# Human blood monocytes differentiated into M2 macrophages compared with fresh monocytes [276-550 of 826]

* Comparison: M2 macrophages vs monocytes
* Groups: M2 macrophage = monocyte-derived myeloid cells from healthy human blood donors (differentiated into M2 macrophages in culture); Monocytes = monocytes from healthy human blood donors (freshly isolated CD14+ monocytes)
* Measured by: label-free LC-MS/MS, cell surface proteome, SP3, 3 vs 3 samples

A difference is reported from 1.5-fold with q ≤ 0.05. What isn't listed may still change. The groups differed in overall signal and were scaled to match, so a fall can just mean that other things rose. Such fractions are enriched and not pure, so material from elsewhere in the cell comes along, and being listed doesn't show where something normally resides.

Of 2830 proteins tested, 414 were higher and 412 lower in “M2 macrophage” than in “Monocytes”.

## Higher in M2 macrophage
gene,fold,replicates agreeing,q
STX12,3.4×,3/3,0.005
ACBD5,3.3×,2/2,0.03
ITGA5,3.3×,3/3,0.02
TIGAR,3.3×,3/3,0.05
ANPEP,3.3×,3/3,0.01
PLBD2,3.3×,3/3,0.009
GNPDA1,3.3×,3/3,0.005
DMXL2,3.3×,3/3,0.005
ITGB1,3.3×,3/3,0.004
SNX3,3.2×,3/3,0.003
BASP1,3.2×,3/3,0.004
GPX4,3.2×,3/3,0.007
HM13,3.2×,3/3,0.007
ST13/ST13P5,3.2×,3/3,0.003
PTPN1,3.2×,3/3,0.006
LAP3,3.2×,3/3,0.002
CEP170,3.1×,3/3,0.009
P2RX4,3.1×,3/3,0.01
ASAH1,3.1×,3/3,0.002
MYO9B,3.1×,3/3,0.004
MAN2B1,3.1×,3/3,0.02
FHOD1,3.1×,3/3,0.01
MVD,3×,2/2,0.04
REEP5,3×,2/2,0.01
ABCD1,3×,3/3,0.01
ACSF2,3×,3/3,0.007
TXN,3×,3/3,0.002
CTNND1,3×,2/2,0.04
PCBD1,3×,3/3,0.02
HAGH,3×,3/3,0.04
SLC3A2,3×,3/3,0.02
TYROBP,3×,3/3,0.005
SLC27A1,3×,2/2,0.03
CDK5,3×,3/3,0.003
TPM4,3×,3/3,0.002
GOT1,2.9×,3/3,0.006
SLC27A3,2.9×,3/3,0.006
KIAA0930,2.9×,3/3,0.008
PCK2,2.9×,3/3,0.01
GSN,2.9×,3/3,0.002
ALDH1A2,2.9×,3/3,0.03
STIP1,2.9×,3/3,0.002
ATP6V1G1/ATP6V1G2,2.9×,3/3,0.004
HDLBP,2.9×,3/3,0.003
OSBPL1A,2.9×,2/2,0.03
PEX14,2.9×,2/2,0.02
CLPTM1,2.9×,3/3,0.007
PFKP,2.8×,3/3,0.01
YBX3,2.8×,2/2,0.03
SCAMP3,2.8×,3/3,0.01
EHD4,2.8×,3/3,0.003
ACTR1B,2.8×,3/3,0.01
SRC,2.8×,3/3,0.004
VIM,2.8×,3/3,0.002
TP53I11,2.8×,3/3,0.01
SEC22B,2.8×,3/3,0.004
DPP7,2.8×,3/3,0.007
CKAP5,2.8×,3/3,0.01
TAPBP,2.8×,3/3,0.005
RABGGTB,2.8×,2/2,0.03
ATP2A2,2.7×,3/3,0.003
PTPRE,2.7×,3/3,0.01
CUL2,2.7×,3/3,0.02
TEX264,2.7×,2/2,0.04
ACAT2,2.7×,3/3,0.005
PLEKHO2,2.7×,3/3,0.01
ANXA11,2.7×,3/3,0.003
HSD17B12,2.7×,3/3,0.02
NAMPT,2.6×,3/3,0.008
ACSL1,2.6×,3/3,0.007
CTSZ,2.6×,3/3,0.004
TMEM214,2.6×,3/3,0.01
VAPA,2.6×,3/3,0.04
DDAH2,2.6×,2/2,0.05
PEX19,2.6×,2/2,0.03
SQOR,2.6×,3/3,0.02
CYB5R1,2.6×,3/3,0.01
NIBAN2,2.6×,3/3,0.004
SLC17A5,2.6×,2/2,0.04
CD74,2.6×,3/3,0.04
TMEM33,2.6×,3/3,0.01
PSMD10,2.6×,3/3,0.04
OCIAD1,2.6×,3/3,0.01
AP3M1,2.6×,3/3,0.01
GARS1,2.6×,3/3,0.005
ATP6V1D,2.6×,3/3,0.01
EMD,2.6×,3/3,0.01
RHEB,2.6×,2/2,0.05
RENBP,2.5×,3/3,0.02
PSAP,2.5×,3/3,0.006
CNDP2,2.5×,3/3,0.003
HLA-B,2.5×,3/3,0.004
LRPAP1,2.5×,3/3,0.008
LYPLA2,2.5×,3/3,0.01
AKR1A1,2.5×,3/3,0.006
ATP1A1,2.5×,3/3,0.006
GSTO1,2.5×,3/3,0.005
CORO1C,2.5×,3/3,0.005
NUB1,2.5×,3/3,0.01
WBP2,2.5×,3/3,0.02
TOMM22,2.5×,3/3,0.05
FKBP4,2.5×,3/3,0.007
KTN1,2.4×,3/3,0.005
EMC1,2.4×,3/3,0.01
GBP1,2.4×,3/3,0.02
TBC1D9B,2.4×,3/3,0.01
LAMP1,2.4×,3/3,0.005
RAP2B,2.4×,3/3,0.02
LACTB,2.4×,3/3,0.006
PEA15,2.4×,3/3,0.04
FASN,2.4×,3/3,0.005
STK24,2.4×,3/3,0.02
VDAC1,2.4×,3/3,0.02
TECR,2.4×,3/3,0.02
SLC39A11,2.4×,3/3,0.04
CTSS,2.4×,3/3,0.03
DENND4B,2.4×,3/3,0.04
UTRN,2.4×,3/3,0.02
EIF1,2.4×,3/3,0.02
ABI1,2.4×,3/3,0.009
PDXDC1,2.4×,3/3,0.02
ARL2,2.4×,2/2,0.05
NDUFA7,2.3×,3/3,0.03
POR,2.3×,3/3,0.006
VMA12,2.3×,2/2,0.05
CD44,2.3×,3/3,0.007
ANXA2/ANXA2P2,2.3×,3/3,0.006
PTPN23,2.3×,3/3,0.02
SFXN3,2.3×,3/3,0.01
CDV3,2.3×,3/3,0.008
LASP1,2.3×,3/3,0.006
SEPTIN11,2.3×,3/3,0.006
HEBP1,2.3×,3/3,0.02
HEXA,2.3×,3/3,0.005
NRDC,2.3×,3/3,0.03
PDLIM7,2.3×,3/3,0.02
MDH1,2.3×,3/3,0.006

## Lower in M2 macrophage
gene,fold,replicates agreeing,q
ARHGAP15,3×,2/2,0.02
CYBB,3×,3/3,0.005
H4C1,2.9×,3/3,0.003
SPTLC2,2.9×,2/2,0.03
DDX39A,2.9×,2/2,0.02
PTMA,2.9×,3/3,0.03
HNRNPH2,2.9×,3/3,0.006
HDAC1,2.9×,3/3,0.02
XRCC6,2.9×,3/3,0.002
ABRACL,2.9×,3/3,0.02
DEK,2.9×,3/3,0.004
HIDE1,2.9×,3/3,0.01
GIMAP4,2.9×,3/3,0.006
MFN2,2.9×,3/3,0.01
PARP1,2.9×,3/3,0.004
GATAD2B,2.9×,2/2,0.04
ARID1A,2.8×,3/3,0.009
ERLIN1,2.8×,3/3,0.009
TCEA1,2.8×,3/3,0.009
RPA3,2.8×,3/3,0.03
SMC4,2.8×,2/2,0.03
GRK6,2.8×,3/3,0.01
TUBA4A,2.8×,3/3,0.007
CBX5,2.7×,3/3,0.02
TSN,2.7×,3/3,0.008
HEBP2,2.7×,3/3,0.007
H1-4,2.7×,3/3,0.01
SMARCE1,2.7×,3/3,0.009
PTK2B,2.7×,3/3,0.02
ADD1,2.7×,3/3,0.02
CR1,2.7×,2/2,0.05
H3-7,2.7×,3/3,0.02
PYCARD,2.7×,3/3,0.005
USP39,2.6×,3/3,0.01
MAPK14,2.6×,3/3,0.006
DIAPH1,2.6×,3/3,0.01
PXN,2.6×,3/3,0.009
SUPT16H,2.6×,3/3,0.005
BST2,2.6×,3/3,0.01
PTPRC,2.6×,3/3,0.003
TUBGCP2,2.6×,3/3,0.03
GRK2,2.6×,3/3,0.01
ILKAP,2.6×,2/2,0.04
ARHGEF1,2.6×,3/3,0.005
BOD1L1,2.6×,3/3,0.03
IFI16,2.6×,3/3,0.006
NXF1,2.6×,2/2,0.04
TRADD,2.6×,2/2,0.04
NUMA1,2.6×,3/3,0.005
SP100,2.6×,3/3,0.02
NIPBL,2.5×,2/2,0.04
CCDC88B,2.5×,3/3,0.01
SMARCA2,2.5×,3/3,0.01
LHPP,2.5×,3/3,0.02
SPTBN1,2.5×,3/3,0.005
TOP2B,2.5×,3/3,0.02
CASP1,2.5×,3/3,0.006
MMP12,2.5×,2/2,0.04
F13A1,2.5×,3/3,0.02
ALYREF,2.5×,3/3,0.006
JUNB,2.5×,2/2,0.04
EIF3K,2.5×,3/3,0.04
SLC25A10,2.4×,2/2,0.03
AK2,2.4×,3/3,0.004
DNAJC8,2.4×,3/3,0.01
ADISSP,2.4×,3/3,0.05
SUB1,2.4×,3/3,0.006
HP1BP3,2.4×,3/3,0.004
PDCD4,2.4×,3/3,0.03
CAT,2.4×,3/3,0.006
DDX39B,2.4×,3/3,0.007
RBBP7,2.4×,3/3,0.02
THEMIS2,2.4×,3/3,0.01
LDHA,2.3×,3/3,0.005
COPS7B,2.3×,3/3,0.02
HMGB1,2.3×,3/3,0.005
RUVBL2,2.3×,3/3,0.01
PNP,2.3×,3/3,0.005
MYL12A,2.3×,3/3,0.006
NUP50,2.3×,3/3,0.02
HCFC1,2.3×,3/3,0.01
TST,2.3×,3/3,0.02
SCAF11,2.3×,3/3,0.02
SKAP2,2.3×,3/3,0.01
RUVBL1,2.3×,3/3,0.009
LYST,2.3×,3/3,0.02
UQCRFS1/UQCRFS1P1,2.3×,3/3,0.02
ACP3,2.3×,3/3,0.02
CD33,2.3×,3/3,0.04
FLOT1,2.3×,3/3,0.02
UNC13D,2.3×,3/3,0.01
SFXN1,2.3×,3/3,0.02
SYMPK,2.3×,3/3,0.02
APEX1,2.2×,3/3,0.009
DTYMK,2.2×,3/3,0.01
MACROH2A1,2.2×,3/3,0.005
GMFG,2.2×,3/3,0.007
RBM17,2.2×,3/3,0.02
GLYR1,2.2×,3/3,0.05
MAP3K5,2.2×,2/2,0.05
SMARCD2,2.2×,3/3,0.03
TRIM21,2.2×,3/3,0.04
ACTL6A,2.2×,3/3,0.02
PRPS2,2.2×,3/3,0.02
NDRG1,2.2×,3/3,0.02
AKAP8,2.2×,3/3,0.04
U2SURP,2.2×,3/3,0.02
LMNB2,2.2×,3/3,0.007
NADK,2.2×,3/3,0.05
ANXA6,2.2×,3/3,0.004
PREX1,2.2×,3/3,0.02
SNRPB2,2.2×,3/3,0.05
SET/SETSIP,2.2×,3/3,0.02
HNRNPA1/HNRNPA1L2,2.2×,3/3,0.004
GMPS,2.2×,3/3,0.01
LIG3,2.2×,3/3,0.02
NCF1/NCF1B/NCF1C,2.2×,3/3,0.01
ITGAL,2.1×,3/3,0.02
DDX23,2.1×,3/3,0.03
FAM98B,2.1×,3/3,0.02
SMARCC2,2.1×,3/3,0.01
ZC3H18,2.1×,3/3,0.02
PKN1,2.1×,3/3,0.02
PAK1,2.1×,3/3,0.02
SMCR8,2.1×,3/3,0.04
DR1,2.1×,3/3,0.03
MT-CO2,2.1×,3/3,0.01
TARDBP,2.1×,3/3,0.01
SPTAN1,2.1×,3/3,0.01
LRCH4,2.1×,3/3,0.04
WDR5,2.1×,3/3,0.04
POLR2H,2.1×,3/3,0.03
FBL,2.1×,3/3,0.05
SF1,2.1×,3/3,0.02
RBM12,2.1×,3/3,0.03
USP7,2.1×,3/3,0.02
SAMHD1,2.1×,3/3,0.006
ARHGAP4,2.1×,3/3,0.02